## epsilon-(gamma-Glutamyl)lysine

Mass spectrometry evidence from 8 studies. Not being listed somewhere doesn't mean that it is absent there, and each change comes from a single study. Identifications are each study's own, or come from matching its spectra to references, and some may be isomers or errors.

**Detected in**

HK-2 cells (Homo sapiens)	1 study
786-O cells (Homo sapiens)	1 study
786-M1A cells (Homo sapiens)	1 study
786-M2A cells (Homo sapiens)	1 study
clear cell renal cell carcinoma (Homo sapiens)	1 study
kidney (Homo sapiens)	1 study
kidney epithelial cells (Mus musculus)	1 study
heart (Mus musculus)	1 study
kidney (Mus musculus)	1 study
liver (Mus musculus)	1 study
lung (Mus musculus)	1 study
mesenchymal stem cells (Mus musculus)	1 study
macrophages (Mus musculus)	1 study
Pfa1 cells (Mus musculus)	1 study
feces (Mus musculus)	1 study
small cell lung cancer cells (Mus musculus)	1 study

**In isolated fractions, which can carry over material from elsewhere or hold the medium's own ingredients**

heart interstitial fluid, interstitial fluid (Mus musculus)	1 study
kidney interstitial fluid, interstitial fluid (Mus musculus)	1 study
liver interstitial fluid, interstitial fluid (Mus musculus)	1 study
lung interstitial fluid, interstitial fluid (Mus musculus)	1 study
mesenchymal stem cells, cytosol (Mus musculus)	1 study
mesenchymal stem cells, mitochondria (Mus musculus)	1 study

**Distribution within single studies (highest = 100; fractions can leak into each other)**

Mus musculus: kidney 100, lung 40, liver 10, heart 8
Mus musculus: kidney interstitial fluid interstitial fluid 100, liver interstitial fluid interstitial fluid 87, lung interstitial fluid interstitial fluid 55, heart interstitial fluid interstitial fluid 19

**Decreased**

small cell lung cancer cells derived from Rb1/Trp53 floxed (RP) mouse tumours; ASCL1-high neuroendocrine floaters vs ASCL1-low non-neuroendocrine stickers: 2.7x (n=10)

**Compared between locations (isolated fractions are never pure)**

Mus musculus; kidney vs heart: 9.4x higher (n=8)
Mus musculus interstitial fluid; kidney vs heart interstitial fluid: 4.2x higher (n=8)
Mus musculus interstitial fluid; liver vs heart interstitial fluid: 3.3x higher (n=8)
Mus musculus; lung vs heart: 5.1x higher (n=7)
Mus musculus interstitial fluid; lung vs heart interstitial fluid: 3.8x higher (n=8)